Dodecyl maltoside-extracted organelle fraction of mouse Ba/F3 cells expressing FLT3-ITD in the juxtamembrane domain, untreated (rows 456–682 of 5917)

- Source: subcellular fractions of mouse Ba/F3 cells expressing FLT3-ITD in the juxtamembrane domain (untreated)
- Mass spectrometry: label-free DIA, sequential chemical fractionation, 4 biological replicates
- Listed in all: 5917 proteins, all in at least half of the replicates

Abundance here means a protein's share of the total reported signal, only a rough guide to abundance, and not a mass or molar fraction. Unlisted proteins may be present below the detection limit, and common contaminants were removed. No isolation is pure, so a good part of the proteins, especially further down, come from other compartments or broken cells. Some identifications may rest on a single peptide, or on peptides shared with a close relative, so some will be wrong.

gene_name	accession	description	share (ppm)
Rpl35a	O55142	Large ribosomal subunit protein eL33	410
Slc25a20	Q9Z2Z6	Mitochondrial carnitine/acylcarnitine carrier protein	410
Bcl2l13	P59017	Bcl-2-like protein 13	410
Gusb	P12265	Beta-glucuronidase	410
Fkbp2	P45878	Peptidyl-prolyl cis-trans isomerase FKBP2	410
Tbrg4	Q91YM4	FAST kinase domain-containing protein 4	410
Rpl9	P51410	Large ribosomal subunit protein uL6	410
Ndufaf2	Q59J78	NADH dehydrogenase [ubiquinone] 1 alpha subcomplex assembly factor 2	410
Rpl34	Q9D1R9	Large ribosomal subunit protein eL34	400
Srsf3	P84104	Serine/arginine-rich splicing factor 3	400
Mrpl37	Q921S7	Large ribosomal subunit protein mL37	400
Pecam1	Q08481	Platelet endothelial cell adhesion molecule	400
Atp6v1e1	P50518	V-type proton ATPase subunit E 1	400
Lcp1	Q61233	Plastin-2	400
Cyp51a1	Q8K0C4	Lanosterol 14-alpha demethylase	400
Atp6v1a	P50516	V-type proton ATPase catalytic subunit A	400
Ech1	O35459	Delta(3,5)-Delta(2,4)-dienoyl-CoA isomerase, mitochondrial	400
Bri3bp	Q8BXV2	BRI3-binding protein	400
Mrpl21	Q9D1N9	Large ribosomal subunit protein bL21m	400
Letm1	Q9Z2I0	Mitochondrial proton/calcium exchanger protein	390
Spn	P15702	Leukosialin	390
Tmem33	Q9CR67	Transmembrane protein 33	390
Tmed4	Q8R1V4	Transmembrane emp24 domain-containing protein 4	390
Pon3	Q62087	Serum paraoxonase/lactonase 3	390
Agps	Q8C0I1	Alkyldihydroxyacetonephosphate synthase, peroxisomal	390
Fth1	P09528	Ferritin heavy chain	390
Ctsz	Q9WUU7	Cathepsin Z	390
Rpl32	P62911	Large ribosomal subunit protein eL32	380
Rps23	P62267	Small ribosomal subunit protein uS12	380
Comtd1	Q8BIG7	Catechol O-methyltransferase domain-containing protein 1	380
Tmem43	Q9DBS1	Transmembrane protein 43	380
Tfrc	Q62351	Transferrin receptor protein 1	380
P4ha1	Q60715	Prolyl 4-hydroxylase subunit alpha-1	380
Tmpo	Tmpo		380
Preb	Q9WUQ2	Guanine nucleotide-exchange factor SEC12	380
Ndufc2	Q9CQ54	NADH dehydrogenase [ubiquinone] 1 subunit C2	380
Mrps2	Q924T2	Small ribosomal subunit protein uS2m	370
Mybbp1a	Q7TPV4	Myb-binding protein 1A	370
Ndufs2	Q91WD5	NADH dehydrogenase [ubiquinone] iron-sulfur protein 2, mitochondrial	370
Mrps30	Q9D0G0	Large ribosomal subunit protein mL65	370
Ethe1	Q9DCM0	Persulfide dioxygenase ETHE1, mitochondrial	370
Vapb	Q9QY76	Vesicle-associated membrane protein-associated protein B	370
Sel1l	Q9Z2G6	Protein sel-1 homolog 1	370
Mrpl40	Q9Z2Q5	Large ribosomal subunit protein mL40	370
Tra2b	P62996	Transformer-2 protein homolog beta	370
Bak1	O08734	Bcl-2 homologous antagonist/killer	370
Dhcr24	Q8VCH6	Delta(24)-sterol reductase	370
Mrps26	Q80ZS3	Small ribosomal subunit protein mS26	370
Mrpl49	Q9CQ40	Large ribosomal subunit protein mL49	370
Tecr	Q9CY27	Very-long-chain enoyl-CoA reductase	370
Mrpl34	Q99N91	Large ribosomal subunit protein bL34m	370
Snrpd3	P62320	Small nuclear ribonucleoprotein Sm D3	370
Aldh9a1	Q9JLJ2	4-trimethylaminobutyraldehyde dehydrogenase	370
Bcap31	Q61335	B-cell receptor-associated protein 31	370
Nomo1	Q6GQT9	BOS complex subunit NOMO1	370
Hmgcl	P38060	Hydroxymethylglutaryl-CoA lyase, mitochondrial	370
Cept1	Q8BGS7	Choline/ethanolaminephosphotransferase 1	370
Acsl5	Q8JZR0	Long-chain-fatty-acid--CoA ligase 5	360
Raly	Q64012	RNA-binding protein Raly	360
Armc10	Q9D0L7	Armadillo repeat-containing protein 10	360
Eef1g	Q9D8N0	Elongation factor 1-gamma	360
Ctsb	P10605	Cathepsin B	360
Banf1	O54962	Barrier-to-autointegration factor	360
Fis1	Q9CQ92	Mitochondrial fission 1 protein	360
Yipf3	Q3UDR8	Protein YIPF3	360
Taco1	Q8K0Z7	Translational activator of cytochrome c oxidase 1	360
Stx12	Q9ER00	Syntaxin-12	360
Rttn	Q8R4Y8	Rotatin	360
Pccb	Q99MN9	Propionyl-CoA carboxylase beta chain, mitochondrial	360
Mrpl4	Q9DCU6	Large ribosomal subunit protein uL4m	360
Dars2	Q8BIP0	Aspartate--tRNA ligase, mitochondrial	360
Ostc	Q78XF5	Oligosaccharyltransferase complex subunit OSTC	360
Rab35	Q6PHN9	Ras-related protein Rab-35	350
Lnpep	Q8C129	Leucyl-cystinyl aminopeptidase	350
Ptcd3	Q14C51	Small ribosomal subunit protein mS39	350
Tapbp	Q9R233	Tapasin	350
Mrpl16	Q99N93	Large ribosomal subunit protein uL16m	350
Mrpl18	Q9CQL5	Large ribosomal subunit protein uL18m	350
Ganab	Q8BHN3	Neutral alpha-glucosidase AB	350
Uqcrh	P99028	Cytochrome b-c1 complex subunit 6, mitochondrial	350
Endod1	Q8C522	Endonuclease domain-containing 1 protein	350
Mrps17	Q9CQE3	Small ribosomal subunit protein uS17m	350
Txn2	P97493	Thioredoxin, mitochondrial	340
Mrpl17	Q9D8P4	Large ribosomal subunit protein bL17m	340
Timm13	P62075	Mitochondrial import inner membrane translocase subunit Tim13	340
Vat1	Q62465	Synaptic vesicle membrane protein VAT-1 homolog	340
Stt3b	Q3TDQ1	Dolichyl-diphosphooligosaccharide--protein glycosyltransferase subunit STT3B	340
Vkorc1l1	Q6TEK5	Vitamin K epoxide reductase complex subunit 1-like protein 1	340
Slc1a5	P51912	Neutral amino acid transporter B(0)	340
Mtx1	P47802	Metaxin-1	340
Rpl22l1	Q9D7S7	Ribosomal protein eL22-like 1	340
Ghitm	Q91VC9	Growth hormone-inducible transmembrane protein	340
Clint1	Q99KN9	Clathrin interactor 1	340
Yme1l1	O88967	ATP-dependent zinc metalloprotease YME1L1	340
Timm17b	Q9Z0V7	Mitochondrial import inner membrane translocase subunit Tim17-B	340
Cbx3	P23198	Chromobox protein homolog 3	340
Sec61a1	P61620	Protein transport protein Sec61 subunit alpha isoform 1	340
Ndufa5	Q9CPP6	NADH dehydrogenase [ubiquinone] 1 alpha subcomplex subunit 5	330
Mrpl9	Q99N94	Large ribosomal subunit protein bL9m	330
Srsf2	Q62093	Serine/arginine-rich splicing factor 2	330
Mrpl22	Q8BU88	Large ribosomal subunit protein uL22m	330
Slc7a1	Q09143	High affinity cationic amino acid transporter 1	330
Naca	Naca		330
Dad1	P61804	Dolichyl-diphosphooligosaccharide--protein glycosyltransferase subunit DAD1	330
Rdh11	Q9QYF1	Retinol dehydrogenase 11	330
Eif4a1	P60843	Eukaryotic initiation factor 4A-I	330
Mrpl20	Q9CQL4	Large ribosomal subunit protein bL20m	330
Fdxr	Q61578	NADPH:adrenodoxin oxidoreductase, mitochondrial	330
Erlin2	Q8BFZ9	Erlin-2	330
Afg3l2	Q8JZQ2	Mitochondrial inner membrane m-AAA protease component AFG3L2	330
Ptgs1	P22437	Prostaglandin G/H synthase 1	330
Mrps16	Q9CPX7	Small ribosomal subunit protein bS16m	320
Slc35b2	Q91ZN5	Adenosine 3'-phospho 5'-phosphosulfate transporter 1	320
Ndufs6	P52503	NADH dehydrogenase [ubiquinone] iron-sulfur protein 6, mitochondrial	320
Htra2	Q9JIY5	Serine protease HTRA2, mitochondrial	320
Ccdc47	Q9D024	PAT complex subunit CCDC47	320
Rab8b	P61028	Ras-related protein Rab-8B	320
Mrpl23	O35972	Large ribosomal subunit protein uL23m	320
Tmem205	Q91XE8	Transmembrane protein 205	320
B2m	P01887	Beta-2-microglobulin	320
Galnt1	O08912	Polypeptide N-acetylgalactosaminyltransferase 1	320
Uqcr11	Q9CPX8	Cytochrome b-c1 complex subunit 10	320
Mrpl11	Q9CQF0	Large ribosomal subunit protein uL11m	320
Ssbp1	Q9CYR0	Single-stranded DNA-binding protein, mitochondrial	320
Erp44	Q9D1Q6	Endoplasmic reticulum resident protein 44	320
Muc13	P19467	Mucin-13	320
Nsdhl	Q9R1J0	Sterol-4-alpha-carboxylate 3-dehydrogenase, decarboxylating	310
Kyat3	Q71RI9	Kynurenine--oxoglutarate transaminase 3	310
Ndufb7	Q9CR61	NADH dehydrogenase [ubiquinone] 1 beta subcomplex subunit 7	310
Vim	P20152	Vimentin	310
Hmox1	P14901	Heme oxygenase 1	310
Sacm1l	Q9EP69	Phosphatidylinositol-3-phosphatase SAC1	310
Golm1	Q91XA2	Golgi membrane protein 1	310
Capza1	P47753	F-actin-capping protein subunit alpha-1	310
Rrbp1	Q99PL5	Ribosome-binding protein 1	310
Mrpl13	Q9D1P0	Large ribosomal subunit protein uL13m	310
Tmx4	Q8C0L0	Thioredoxin-related transmembrane protein 4	310
Ptpn1	P35821	Tyrosine-protein phosphatase non-receptor type 1	310
Rpl10	Q6ZWV3	Large ribosomal subunit protein uL16	310
Them6	Q80ZW2	Protein THEM6	310
Arl8b	Q9CQW2	ADP-ribosylation factor-like protein 8B	310
Clpx	Q9JHS4	ATP-dependent clpX-like chaperone, mitochondrial	310
Man2b1	O09159	Lysosomal alpha-mannosidase	310
Ctsc	P97821	Dipeptidyl peptidase 1	310
Cox7a2	P48771	Cytochrome c oxidase subunit 7A2, mitochondrial	310
Chchd3	Q9CRB9	MICOS complex subunit Mic19	310
Fdx1	P46656	Adrenodoxin, mitochondrial	310
Acadsb	Q9DBL1	Short/branched chain specific acyl-CoA dehydrogenase, mitochondrial	310
Mrpl43	Q99N89	Large ribosomal subunit protein mL43	300
Naxe	Q8K4Z3	NAD(P)H-hydrate epimerase	300
Park7	Q99LX0	Parkinson disease protein 7 homolog	300
Hnrnpr	Hnrnpr		300
Stx7	O70439	Syntaxin-7	300
Prkcsh	O08795	Glucosidase 2 subunit beta	300
Bckdha	P50136	2-oxoisovalerate dehydrogenase subunit alpha, mitochondrial	300
Isca2	Q9DCB8	Iron-sulfur cluster assembly 2 homolog, mitochondrial	300
Fmc1	Q9CR13	Protein FMC1 homolog	300
Sub1	P11031	Activated RNA polymerase II transcriptional coactivator p15	300
Mpst	Q99J99	3-mercaptopyruvate sulfurtransferase	300
Tor1aip1	Q921T2	Torsin-1A-interacting protein 1	300
Fam49b	Fam49b		300
Ddx39b	Q9Z1N5	Spliceosome RNA helicase Ddx39b	300
Ide	Q9JHR7	Insulin-degrading enzyme	300
Cpd	O89001	Carboxypeptidase D	290
Cpox	P36552	Oxygen-dependent coproporphyrinogen-III oxidase, mitochondrial	290
Hibch	Q8QZS1	3-hydroxyisobutyryl-CoA hydrolase, mitochondrial	290
Sec11a	Q9R0P6	Signal peptidase complex catalytic subunit SEC11A	290
Tomm7	Q9D173	Mitochondrial import receptor subunit TOM7 homolog	290
Plp2	Q9R1Q7	Proteolipid protein 2	290
Timm22	Q9CQ85	Mitochondrial import inner membrane translocase subunit Tim22	290
Snrnp70	Q62376	U1 small nuclear ribonucleoprotein 70 kDa	290
Pnpt1	Q8K1R3	Polyribonucleotide nucleotidyltransferase 1, mitochondrial	290
Mecr	Q9DCS3	Enoyl-[acyl-carrier-protein] reductase, mitochondrial	290
Emd	O08579	Emerin	290
Bola1	Q9D8S9	BolA-like protein 1	290
Clta	O08585	Clathrin light chain A	290
Mrpl47	Q8K2Y7	Large ribosomal subunit protein uL29m	290
Nipsnap1	O55125	Protein NipSnap homolog 1	280
Fbll1	Q80WS3	RNA 2'-O-methyltransferase FBLL1	280
Mrpl32	Q9DCI9	Large ribosomal subunit protein bL32m	280
Mmut	P16332	Methylmalonyl-CoA mutase, mitochondrial	280
Alg5	Q9DB25	Dolichyl-phosphate beta-glucosyltransferase	280
Fdx2	Q9CPW2	Ferredoxin-2, mitochondrial	280
Ndufa10	Q99LC3	NADH dehydrogenase [ubiquinone] 1 alpha subcomplex subunit 10, mitochondrial	280
Rbm39	Q8VH51	RNA-binding protein 39	280
Mrpl19	Q9D338	Large ribosomal subunit protein bL19m	280
Dpm3	Q9D1Q4	Dolichol-phosphate mannosyltransferase subunit 3	280
Abcb7	Q61102	Iron-sulfur clusters transporter ABCB7, mitochondrial	280
Cnih4	Q9CX13	Protein cornichon homolog 4	280
Ndufs4	Q9CXZ1	NADH dehydrogenase [ubiquinone] iron-sulfur protein 4, mitochondrial	280
Aup1	P70295	Lipid droplet-regulating VLDL assembly factor AUP1	280
Lamtor1	Q9CQ22	Ragulator complex protein LAMTOR1	280
Decr1	Q9CQ62	2,4-dienoyl-CoA reductase [(3E)-enoyl-CoA-producing], mitochondrial	280
Ywhag	P61982	14-3-3 protein gamma	280
Coq9	Q8K1Z0	Ubiquinone biosynthesis protein COQ9, mitochondrial	280
Ubac2	Q8R1K1	Ubiquitin-associated domain-containing protein 2	280
Psap	Q61207	Prosaposin	280
Tmem87a	Q8BXN9	Transmembrane protein 87A	280
Rer1	Q9CQU3	Protein RER1	280
Cnbp	P53996	CCHC-type zinc finger nucleic acid binding protein	270
Dglucy	Q8BH86	D-glutamate cyclase, mitochondrial	270
Mar-02	Mar-02		270
Esyt2	Q3TZZ7	Extended synaptotagmin-2	270
Arhgdia	Q99PT1	Rho GDP-dissociation inhibitor 1	270
Acad8	Q9D7B6	Isobutyryl-CoA dehydrogenase, mitochondrial	270
Bckdhb	Q6P3A8	2-oxoisovalerate dehydrogenase subunit beta, mitochondrial	270
Cox6b1	P56391	Cytochrome c oxidase subunit 6B1	270
Slc7a5	Q9Z127	Large neutral amino acids transporter small subunit 1	270
Akap1	O08715	A-kinase anchor protein 1, mitochondrial	270
Vamp3	P63024	Vesicle-associated membrane protein 3	270
Coq4	Q8BGB8	Ubiquinone biosynthesis protein COQ4 homolog, mitochondrial	270
Eef1d	P57776	Elongation factor 1-delta	270
Cacybp	Q9CXW3	Calcyclin-binding protein	270
Clpb	Q60649	Mitochondrial disaggregase	260
Matr3	Q8K310	Matrin-3	260
Hk1	P17710	Hexokinase-1	260
U2af2	P26369	Splicing factor U2AF 65 kDa subunit	260
Itga4	Q00651	Integrin alpha-4	260
Mrpl15	Q9CPR5	Large ribosomal subunit protein uL15m	260
Hist1h1c	Hist1h1c		260
Rac2	Q05144	Ras-related C3 botulinum toxin substrate 2	260
Mrps5	Q99N87	Small ribosomal subunit protein uS5m	260
Lbr	Q3U9G9	Delta(14)-sterol reductase LBR	260
Adgrg1	Q8K209	Adhesion G-protein coupled receptor G1	260
Sfpq	Q8VIJ6	Splicing factor, proline- and glutamine-rich	260
Bnip1	Q6QD59	Vesicle transport protein SEC20	260
Bphl	Q8R164	Serine hydrolase BPHL	260